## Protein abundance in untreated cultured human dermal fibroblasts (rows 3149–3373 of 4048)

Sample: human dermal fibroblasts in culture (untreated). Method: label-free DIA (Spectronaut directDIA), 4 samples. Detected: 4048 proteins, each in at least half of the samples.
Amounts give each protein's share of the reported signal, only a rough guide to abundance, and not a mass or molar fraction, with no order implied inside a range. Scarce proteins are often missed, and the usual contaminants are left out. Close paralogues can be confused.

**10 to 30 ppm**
Symbol	Accession	Name
ABCD3	P28288	ATP-binding cassette sub-family D member 3
ABCF3	Q9NUQ8	ATP-binding cassette sub-family F member 3
ABLIM3	O94929	Actin-binding LIM protein 3
ABR	Q12979	Active breakpoint cluster region-related protein
ACOX1	Q15067	Peroxisomal acyl-coenzyme A oxidase 1
ACTL6A	O96019	Actin-like protein 6A
ADD3	Q9UEY8	Gamma-adducin
AFAP1	Q8N556	Actin filament-associated protein 1
AHCYL2	Q96HN2	Adenosylhomocysteinase 3
AHR	P35869	Aryl hydrocarbon receptor
AKAP8L	Q9ULX6	A-kinase anchor protein 8-like
ALG2	Q9H553	Alpha-1,3/1,6-mannosyltransferase ALG2
ANAPC16	Q96DE5	Anaphase-promoting complex subunit 16
ANGPTL2	Q9UKU9	Angiopoietin-related protein 2
ANKFY1	Q9P2R3	Rabankyrin-5
ANKLE2	Q86XL3	Ankyrin repeat and LEM domain-containing protein 2
AP1B1	Q10567	AP-1 complex subunit beta-1
APPL1	Q9UKG1	DCC-interacting protein 13-alpha
ARFGEF1	Q9Y6D6	Brefeldin A-inhibited guanine nucleotide-exchange protein 1
ARFGEF2	Q9Y6D5	Brefeldin A-inhibited guanine nucleotide-exchange protein 2
ARHGAP21	Q5T5U3	Rho GTPase-activating protein 21
ARHGAP24	Q8N264	Rho GTPase-activating protein 24
ARHGEF10	O15013	Rho guanine nucleotide exchange factor 10
ARHGEF12	Q9NZN5	Rho guanine nucleotide exchange factor 12
ARID1B	Q8NFD5	AT-rich interactive domain-containing protein 1B
ARK2N	Q96B23	Protein ARK2N
ASDURF	L0R819	ASNSD1 upstream open reading frame protein
ATXN1	P54253	Ataxin-1
BLOC1S2	Q6QNY1	Biogenesis of lysosome-related organelles complex 1 subunit 2
BUD31	P41223	Protein BUD31 homolog
C1orf50	Q9BV19	Uncharacterized protein C1orf50
C2orf49	Q9BVC5	Ashwin
CALB2	P22676	Calretinin
CARM1	Q86X55	Histone-arginine methyltransferase CARM1
CASP8AP2	Q9UKL3	CASP8-associated protein 2
CCDC43	Q96MW1	Coiled-coil domain-containing protein 43
CD109	Q6YHK3	CD109 antigen
CDC40	O60508	Pre-mRNA-processing factor 17
CFDP1	Q9UEE9	Craniofacial development protein 1
CHD2	O14647	Chromodomain-helicase-DNA-binding protein 2
CHORDC1	Q9UHD1	Cysteine and histidine-rich domain-containing protein 1
CLASP1	Q7Z460	CLIP-associating protein 1
CLASP2	O75122	CLIP-associating protein 2
CLDND1	D6RC11	Claudin domain containing 1
COMMD8	Q9NX08	COMM domain-containing protein 8
COPS6	Q7L5N1	COP9 signalosome complex subunit 6
CPNE3	O75131	Copine-3
CPSF1	Q10570	Cleavage and polyadenylation specificity factor subunit 1
CRLF1	O75462	Cytokine receptor-like factor 1
CTPS1	P17812	CTP synthase 1
DAB2IP	Q5VWQ8	Disabled homolog 2-interacting protein
DDX54	Q8TDD1	ATP-dependent RNA helicase DDX54
DECR2	Q9NUI1	Peroxisomal 2,4-dienoyl-CoA reductase [(3E)-enoyl-CoA-producing]
DEGS1	O15121	Sphingolipid delta(4)-desaturase DES1
DHFR	P00374	Dihydrofolate reductase
DHPS	P49366	Deoxyhypusine synthase
DHX29	Q7Z478	ATP-dependent RNA helicase DHX29
DLGAP5	Q15398	Disks large-associated protein 5
DNAJA3	Q96EY1	DnaJ homolog subfamily A member 3, mitochondrial
DNAJB2	P25686	DnaJ homolog subfamily B member 2
DNAJC17	Q9NVM6	DnaJ homolog subfamily C member 17
DNMBP	Q6XZF7	Dynamin-binding protein
DNPEP	Q9ULA0	Aspartyl aminopeptidase
DRG2	P55039	Developmentally-regulated GTP-binding protein 2
EFR3A	Q14156	Protein EFR3 homolog A
EIF2B1	Q14232	Translation initiation factor eIF2B subunit alpha
EIF4A2	Q14240	Eukaryotic initiation factor 4A-II
EPHA2	P29317	Ephrin type-A receptor 2
FEZ2	Q9UHY8	Fasciculation and elongation protein zeta-2
FHIP2A	Q5W0V3	FHF complex subunit HOOK interacting protein 2A
FN3KRP	Q9HA64	Ketosamine-3-kinase
FNTA	P49354	Protein farnesyltransferase/geranylgeranyltransferase type-1 subunit alpha
FOXO3	O43524	Forkhead box protein O3
FRYL	O94915	Protein furry homolog-like
FUT11	Q495W5	GDP-fucose protein O-fucosyltransferase 4
FUT8	Q9BYC5	Alpha-(1,6)-fucosyltransferase
GATAD2B	Q8WXI9	Transcriptional repressor p66-beta
GATD1	Q8NB37	Glutamine amidotransferase-like class 1 domain-containing protein 1
GIPC1	O14908	PDZ domain-containing protein GIPC1
GLUL	P15104	Glutamine synthetase
GLYR1	Q49A26	Cytokine-like nuclear factor N-PAC
GOLGA1	Q92805	Golgin subfamily A member 1
GRAMD2B	Q96HH9	GRAM domain-containing protein 2B
GTF2I	P78347	General transcription factor II-I
GTF3C3	Q9Y5Q9	General transcription factor 3C polypeptide 3
HDAC7	Q8WUI4	Histone deacetylase 7
HDGFL3	Q9Y3E1	Hepatoma-derived growth factor-related protein 3
HK2	P52789	Hexokinase-2
HLA-E	P13747	HLA class I histocompatibility antigen, alpha chain E
HSDL2	Q6YN16	Hydroxysteroid dehydrogenase-like protein 2
IARS2	Q9NSE4	Isoleucine--tRNA ligase, mitochondrial
INPP1	P49441	Inositol polyphosphate 1-phosphatase
INPP4B	O15327	Inositol polyphosphate 4-phosphatase type II
ISOC2	Q96AB3	Isochorismatase domain-containing protein 2
IWS1	Q96ST2	Protein IWS1 homolog
JCAD	Q9P266	Junctional cadherin 5-associated protein
KATNB1	Q9BVA0	Katanin p80 WD40 repeat-containing subunit B1
KCMF1	Q9P0J7	E3 ubiquitin-protein ligase KCMF1
KIF2A	O00139	Kinesin-like protein KIF2A
KRT7	P08729	Keratin, type II cytoskeletal 7
LAMTOR2	Q9Y2Q5	Ragulator complex protein LAMTOR2
LIMD1	Q9UGP4	LIM domain-containing protein 1
LNPEP	Q9UIQ6	Leucyl-cystinyl aminopeptidase
LOXL2	Q9Y4K0	Lysyl oxidase homolog 2
LPCAT2	Q7L5N7	Lysophosphatidylcholine acyltransferase 2
LRRC40	Q9H9A6	Leucine-rich repeat-containing protein 40
LSM1	O15116	U6 snRNA-associated Sm-like protein LSm1
MAN2B1	O00754	Lysosomal alpha-mannosidase
MAP3K7	O43318	Mitogen-activated protein kinase kinase kinase 7
MARK3	A0A7I2V2E3	non-specific serine/threonine protein kinase
MED1	Q15648	Mediator of RNA polymerase II transcription subunit 1
MEMO1	Q9Y316	Protein MEMO1
Mgu	P10746	Uroporphyrinogen-III synthase
MICAL2	O94851	[F-actin]-monooxygenase MICAL2
MINPP1	Q9UNW1	Multiple inositol polyphosphate phosphatase 1
MN1	Q10571	Transcriptional activator MN1
MOB4	Q9Y3A3	MOB-like protein phocein
MPG	P29372	DNA-3-methyladenine glycosylase
MPHOSPH10	O00566	U3 small nucleolar ribonucleoprotein protein MPP10
MRI1	Q9BV20	Methylthioribose-1-phosphate isomerase
MRPL13	Q9BYD1	Large ribosomal subunit protein uL13m
MRPS35	P82673	Small ribosomal subunit protein mS35
MRTO4	Q9UKD2	mRNA turnover protein 4 homolog
MSI2	Q96DH6	RNA-binding protein Musashi homolog 2
MTCH2	Q9Y6C9	Mitochondrial carrier homolog 2
MTMR12	Q9C0I1	Myotubularin-related protein 12
MVD	P53602	Diphosphomevalonate decarboxylase
MXRA5	Q9NR99	Matrix-remodeling-associated protein 5
MYL6B	P14649	Myosin light chain 6B
MYO1H	Q8N1T3	Unconventional myosin-Ih
NAA30	Q147X3	N-alpha-acetyltransferase 30
NCOA2	Q15596	Nuclear receptor coactivator 2
NDFIP1	Q9BT67	NEDD4 family-interacting protein 1
NDUFA9	Q16795	NADH dehydrogenase [ubiquinone] 1 alpha subcomplex subunit 9, mitochondrial
NDUFAB1	O14561	Acyl carrier protein, mitochondrial
NELFB	Q8WX92	Negative elongation factor B
NFATC4	Q14934	Nuclear factor of activated T-cells, cytoplasmic 4
NFIX	Q14938	Nuclear factor 1 X-type
NHSL1	Q5SYE7	NHS-like protein 1
NOB1	Q9ULX3	RNA-binding protein NOB1
NRBP1	Q9UHY1	Nuclear receptor-binding protein
NUP205	Q92621	Nuclear pore complex protein Nup205
OGN	P20774	Mimecan
OXR1	Q8N573	Oxidation resistance protein 1
PARN	O95453	Poly(A)-specific ribonuclease PARN
PCMTD1	Q96MG8	Protein-L-isoaspartate O-methyltransferase domain-containing protein 1
PIP5K1C	O60331	Phosphatidylinositol 4-phosphate 5-kinase type-1 gamma
PLCD1	P51178	1-phosphatidylinositol 4,5-bisphosphate phosphodiesterase delta-1
PLRG1	O43660	Pleiotropic regulator 1
PMF1	Q6P1K2	Polyamine-modulated factor 1
POFUT1	Q9H488	GDP-fucose protein O-fucosyltransferase 1
POLR2D	O15514	DNA-directed RNA polymerase II subunit RPB4
POLR2J/POLR2J2	P52435	DNA-directed RNA polymerase II subunit RPB11-a
PPP2R3A	Q06190	Serine/threonine-protein phosphatase 2A regulatory subunit B'' subunit alpha
PPP2R5E	Q16537	Serine/threonine-protein phosphatase 2A 56 kDa regulatory subunit epsilon isoform
PPP6R2	O75170	Serine/threonine-protein phosphatase 6 regulatory subunit 2
PRKAB1	Q9Y478	5'-AMP-activated protein kinase subunit beta-1
PSEN1	P49768	Presenilin-1
PUM3	Q15397	Pumilio homolog 3
PUS1	Q9Y606	Pseudouridylate synthase 1 homolog
QPRT	Q15274	Nicotinate-nucleotide pyrophosphorylase [carboxylating]
RBBP6	Q7Z6E9	E3 ubiquitin-protein ligase RBBP6
RBM26	Q5T8P6	RNA-binding protein 26
RFC1	P35251	Replication factor C subunit 1
RMDN2	Q96LZ7	Regulator of microtubule dynamics protein 2
RNASEH2A	O75792	Ribonuclease H2 subunit A
RNF126	Q9BV68	E3 ubiquitin-protein ligase RNF126
RNF31	Q96EP0	E3 ubiquitin-protein ligase RNF31
ROBO1	Q9Y6N7	Roundabout homolog 1
RUFY2	Q8WXA3	RUN and FYVE domain-containing protein 2
RUFY3	Q7L099	Protein RUFY3
RYBP	Q8N488	RING1 and YY1-binding protein
SCAF11	Q99590	Protein SCAF11
SDCCAG8	Q86SQ7	Serologically defined colon cancer antigen 8
SEC11A	P67812	Signal peptidase complex catalytic subunit SEC11A
SEC24A	O95486	Protein transport protein Sec24A
SELENBP1	Q13228	Methanethiol oxidase
SELENOS	Q9BQE4	Selenoprotein S
SH3BP5L	Q7L8J4	SH3 domain-binding protein 5-like
SLC25A12	O75746	Electrogenic aspartate/glutamate antiporter SLC25A12, mitochondrial
SLC4A2	P04920	Anion exchange protein 2
SLC9A1	P19634	Sodium/hydrogen exchanger 1
SLFN5	Q08AF3	Schlafen family member 5
SMARCA4	P51532	SWI/SNF-related matrix-associated actin-dependent regulator of chromatin subfamily A member 4
SMARCC1	Q92922	SWI/SNF complex subunit SMARCC1
SMPDL3A	Q92484	Cyclic GMP-AMP phosphodiesterase SMPDL3A
SNX21	Q969T3	Sorting nexin-21
SNX4	O95219	Sorting nexin-4
SOAT1	P35610	Sterol O-acyltransferase 1
SP1	P08047	Transcription factor Sp1
SPIN1	Q9Y657	Spindlin-1
SPOCK1	Q08629	Testican-1
SRPK1	Q96SB4	SRSF protein kinase 1
STARD5	Q9NSY2	StAR-related lipid transfer protein 5
STK25	O00506	Serine/threonine-protein kinase 25
SYNRG	Q9UMZ2	Synergin gamma
TANC1	Q9C0D5	Protein TANC1
TANK	Q92844	TRAF family member-associated NF-kappa-B activator
TBCE	Q15813	Tubulin-specific chaperone E
TCF25	Q9BQ70	Ribosome quality control complex subunit TCF25
TDP1	Q9NUW8	Tyrosyl-DNA phosphodiesterase 1
THUMPD3	Q9BV44	tRNA (guanine(6)-N(2))-methyltransferase THUMP3
TIMMDC1	Q9NPL8	Complex I assembly factor TIMMDC1, mitochondrial
TM9SF3	Q9HD45	Transmembrane 9 superfamily member 3
TMEM131	Q92545	Transmembrane protein 131
TMEM205	Q6UW68	Transmembrane protein 205
TP53RK	Q96S44	EKC/KEOPS complex subunit TP53RK
TRIM16	O95361	Tripartite motif-containing protein 16
TRMT10C	Q7L0Y3	tRNA methyltransferase 10 homolog C
TSC1	A0A2R8Y5M3	TSC complex subunit 1
TST	Q16762	Thiosulfate sulfurtransferase
TUBB4A	P04350	Tubulin beta-4A chain
TYMS	P04818	Thymidylate synthase
UBA5	Q9GZZ9	Ubiquitin-like modifier-activating enzyme 5
UBR7	Q8N806	Putative E3 ubiquitin-protein ligase UBR7
USP25	Q9UHP3	Ubiquitin carboxyl-terminal hydrolase 25
VPS39	Q96JC1	Vam6/Vps39-like protein
WASHC4	Q2M389	WASH complex subunit 4
WDR5	P61964	WD repeat-containing protein 5
WIZ	O95785	Protein Wiz
XIAP	P98170	E3 ubiquitin-protein ligase XIAP
ZMYND8	Q9ULU4	MYND-type zinc finger-containing chromatin reader ZMYND8
ZNF330	Q9Y3S2	Zinc finger protein 330
ZNF536	O15090	Zinc finger protein 536
ZNF622	Q969S3	Cytoplasmic 60S subunit biogenesis factor ZNF622